## Danio rerio nup50 – Nuclear pore complex protein Nup50

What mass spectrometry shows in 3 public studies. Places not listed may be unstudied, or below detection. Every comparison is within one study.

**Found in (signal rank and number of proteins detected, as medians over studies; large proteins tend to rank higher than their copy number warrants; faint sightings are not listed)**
sperm: rank 2600 of 4700 (1 study)
larval trunk: rank 3200 of 5700 (1 study)
PAC2 cells: rank 4200 of 6400 (1 study)